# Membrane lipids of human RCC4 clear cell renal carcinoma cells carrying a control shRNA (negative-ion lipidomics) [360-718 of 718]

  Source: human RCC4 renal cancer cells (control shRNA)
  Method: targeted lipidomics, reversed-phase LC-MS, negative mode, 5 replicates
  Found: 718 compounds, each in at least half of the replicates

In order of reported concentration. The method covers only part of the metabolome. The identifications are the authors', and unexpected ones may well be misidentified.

  PC O-20:1_18:1
  PE 19:0_18:1
  GM3 44:4;O2
  Cer 38:0;O;O
  SM 38:1;O2
  PS 22:0_20:4
  GT3 42:3;O2
  SM 42:0;O2
  PI 17:0_20:4
  PE O-16:0_16:0
  PI 42:6
  GM2 44:4;O2
  GM2 36:4;O2
  PC O-16:1_22:6
  Cer 21:0;O2/25:0;O
  Cer 40:1;O2
  PC 17:1_16:1
  LPC O-16:0
  PS 34:3
  SM 35:1;O2
  PS 38:6
  PG 22:5_22:6
  PE O-38:2
  LPG 18:1
  PE O-16:1_17:1
  Hex2Cer 40:0;O3
  PC O-16:0_17:1
  PG 18:1_20:4
  HexCer 41:2;O2
  FA 18:0
  GM2 34:0;O;O
  PG 18:1_14:0
  Cer 50:0;O2;O
  CL 70:4
  PE 17:1_16:0
  HexCer 33:1;O2
  GM3 36:4;O2
  HexCer 34:2;O2
  GT3 46:7;O3
  CL 18:1_16:1_16:1_18:1
  GM3 34:0;O2
  GM3 34:0;O;O
  CL 18:2_20:3_18:1_16:1
  PC O-34:3
  HexCer 40:1;O2
  GM2 42:0;O;O
  HexCer 42:2;O2
  Cer 18:1;O2/25:1
  CL 18:2_18:1_20:4_18:1
  PS O-36:2
  CL 18:1_16:0_16:1_18:1
  PS 16:1_18:1
  Cer 35:0;O2
  LPE 20:4
  Cer 22:1;O/19:0;O
  Cer 22:0;O2/20:2
  PC O-30:2
  PC 14:0_20:4
  PS 24:0_20:4
  HexCer 42:0;O3
  PS 42:4
  PI 20:2_20:2
  HexCer 41:0;O2
  Hex3Cer 34:0;O3
  CL 81:11
  CL 18:1_16:0_18:1_18:0
  CL 20:4_18:1_18:1_18:1
  PC 18:1_21:1
  Cer 19:0;O/16:0;O
  HexCer 43:2;O2
  GM3 42:0;O;O
  PG 20:1_18:1
  PA 16:0_16:0
  Cer 21:1;O2/17:1
  PG 16:0_16:0
  Hex2Cer 36:1;O2
  CerP 41:4;O3
  GM2 44:5;O2
  PS 18:1_22:6
  PC O-39:2
  LPS 18:1
  GM3 44:5;O2
  PE 26:0_18:1
  LPE O-18:2
  Cer 20:0;O2/24:0
  Cer 44:1;O2
  PE 18:1_22:2
  LPE O-18:0
  GT3 40:1;O
  PS 18:0_20:5
  PS 18:1_18:2
  PE 18:0_18:0
  Cer 18:1;O3/24:0
  Cer 20:0;O2/21:0
  SM 40:2;O2
  PE O-18:1_17:1
  Cer 41:0;O;O
  PE O-18:1_20:2
  PG 20:1_22:6
  Cer 44:3;O2
  CL 20:4_16:0_16:0_18:1
  PE O-35:1
  CL 82:8
  PE 18:1_18:3
  PE O-37:2
  PC 16:0_22:5
  SM 41:1;O2
  HexCer 43:1;O2
  CL 18:2_18:1_20:4_16:1
  GD1a 42:5;O2
  CL 65:11
  PC 15:0_14:0
  LPE 22:6
  CL 77:5
  PS 18:1_22:5
  PG 17:0_18:1
  PG 18:1_20:3
  CL 76:4
  Cer 44:1;O4
  PI O-18:1_20:4
  PE O-32:1
  LPG 22:6
  CerP 39:1;O3
  LPC O-18:0
  Cer 41:1;O2
  PG 18:2_22:6
  HexCer 34:0;O3
  Hex2Cer 41:1;O2
  PS 16:0_16:1
  PC 37:6
  Cer 17:0;O3/25:0
  LPE 16:0
  Cer 42:4;O2
  PE 17:0_20:4
  PS 47:2
  Cer 42:0;O2;O
  HexCer 36:2;O3
  LPI 16:0
  CL 81:13
  LPC O-18:1
  CL 80:14
  PE O-18:1_22:2
  PC O-18:1_22:6
  PE O-18:0_22:4
  CL 18:2_18:1_20:4_18:2
  GM2 d36:1
  Cer 18:1;O4/24:0
  PE 24:0_22:6
  Hex2Cer 44:2;O2
  CL 17:1_18:1_18:1_18:1
  CerG3GNAc1 37:6;O3
  SM 44:2;O2
  CL 76:6
  PE 26:1_18:1
  PG 38:1
  HexCer 41:1;O2
  CL 18:2_18:1_18:2_18:2
  PC O-38:1
  GM2 40:0;O;O
  GD3 37:6;O3
  PE 40:5
  PG 18:1_18:3
  CerP 40:2;O3
  PE O-35:3
  PI 16:0_20:5
  GM3 40:0;O;O
  LPC 15:0
  PC 16:1_22:6
  PG 16:1_22:6
  HexCer 32:0;O2
  HexCer 32:0;O;O
  PE O-40:2
  CL 56:6
  CL 16:1_18:1_18:2_18:2
  CL 82:10
  HexCer 18:1;O2/18:1
  PE 18:1_24:2
  LPE 20:5
  PA 16:0_18:1
  CL 70:6
  LPG 18:0
  PE 20:4_24:0
  CerP 35:1;O2;O
  Cer 18:0;O4/24:0
  LPE 24:0
  LPG 16:0
  LPC 16:1
  PE 42:7
  CL 20:4_16:1_18:1_16:1
  PS 38:7
  PE 39:3
  CerP 43:2;O3
  GM2 41:1;O2
  HexCer 44:3;O2
  CL 18:2_18:0_18:1_18:2
  Cer 43:1;O3
  PC 14:0_20:5
  Cer 20:1;O2/23:0
  GM3 d36:1
  PC 16:0_24:0
  CerP 43:3;O3
  Cer 20:0;O2/23:0
  PE 24:1_20:4
  Cer 44:0;O2;O
  LPE 22:5
  PE O-42:7
  CL 18:1_18:1_20:3_18:1
  Cer 18:1;O3/26:0
  Cer 18:0;O3/26:0
  PE 22:0_20:4
  PE O-40:1
  HexCer 39:1;O2
  Cer 46:1;O3
  GM2 44:2;O2
  LPC 18:2
  Cer 43:1;O3;O
  CL 17:1_18:1_16:1_18:1
  CL 68:4
  LPC 20:4
  CL 17:1_18:1_18:1_18:2
  CL 18:2_16:1_18:1_16:1
  GT3 48:5;O2
  GM3 37:3;O4
  Cer 20:0;O3/26:0
  GM3 36:3;O2
  CerP 43:0;O
  LPC 20:1
  Cer 46:0;O2;O
  Cer 17:1;O/26:0;O
  CL 76:3
  Cer 43:1;O2
  GM3 41:1;O2
  HexCer 40:0;O3
  CL 18:2_18:1_20:3_18:1
  PG 17:1_18:1
  CL 78:8
  GD3 34:2;O
  PE 17:0_20:3
  PE 18:1_23:0
  Cer 37:1;O2
  Cer 37:1;O;O
  LPC O-16:1
  CL 18:1_16:0_16:0_16:0
  HexCer 43:0;O2
  PI 17:0_22:6
  CL 70:5
  PE O-40:4
  PE 14:0_16:0
  CL 14:0_18:1_16:1_18:1
  LPC 26:0
  GM3 44:3;O2
  CerP 39:3;O3
  PS 18:0_20:2
  GM3 46:0;O
  LPC 24:0
  PE O-30:1
  Cer 46:1;O3;O
  Cer 18:0;O3/26:0;O
  CL 74:8
  PC 18:2_22:6
  CL 18:1_18:0_18:0_18:1
  LPC 22:5
  Cer 46:0;O3;O
  Cer 20:1;O3/24:0
  CerP 40:3;O3
  LPC 26:1
  Cer 44:1;O2;O
  LPC 17:0
  Cer 48:0;O2;O
  PG 20:2_22:6
  HexCer 42:4;O2
  Cer 45:1;O4
  LPE 21:2
  Cer 41:3;O2
  PE 24:0_18:2
  LPC 14:0
  LPE 20:3
  PC 46:1
  PC O-39:0
  Cer 41:2;O2
  Cer 20:0;O2/26:0
  Cer 41:0;O3;O
  CL 74:6
  LPC 24:1
  PE 16:1_16:1
  Cer 43:3;O2
  PC 48:2
  Cer 41:1;O3
  Cer 18:0;O3/22:0;O
  Cer 20:1;O3/23:0
  CerP 42:2;O3
  Cer 46:1;O;O
  CL 69:3
  PE 18:1_23:1
  Cer 48:1;O2;O
  Cer 39:0;O;O
  Cer 41:1;O3;O
  CL 73:7
  PC O-32:2
  CL 72:9
  LPE 18:2
  Cer 17:1;O2/15:1
  Cer 18:0;O3/25:0;O
  Cer 45:0;O3
  Cer 45:0;O2;O
  CerP 42:3;O3
  PG 22:4_22:6
  CL 81:9
  CL 74:10
  PC 50:2
  Cer 48:0;O;O
  PE 25:0_18:1
  Hex2Cer 33:1;O2
  PG 16:0_20:4
  Cer 47:0;O2;O
  PG 20:3_22:6
  Cer 34:2;O3
  CL 71:3
  CL 18:1_16:1_16:1_16:1
  Cer 45:0;O3;O
  PC 52:5
  LPE 16:1
  PG 14:0_22:6
  CL 17:1_18:2_18:1_18:2
  PE 16:1_22:6
  PG 16:0_18:3
  PE 16:1_14:0
  CL 71:2
  GM3 46:2;O
  Cer 20:1;O3/25:0
  Cer 22:1;O/26:0;O
  Cer 20:1;O/25:0;O
  GM3 34:2;O2
  PC 14:0_18:3
  LPE 22:0
  Hex3Cer 32:1;O2
  CL 69:2
  PG 37:0
  PG 16:0_14:0
  GM3 32:1;O2
  LPE 20:1
  PG 33:0
  Cer 43:0;O2;O
  GM1 28:0;O3
  CL 17:1_18:2_16:1_18:1
  Cer 49:0;O2;O
  Cer 47:1;O;O
  CL 69:1
  LPE 24:1
  CL 73:8
  Cer 47:1;O2;O
  CL 63:6
  PG 18:3_22:6
  CL 77:7
  PE 16:1_20:5
  PE 16:0_18:3
  CL 59:4
  PG 20:5_22:6
  PG 20:4_22:6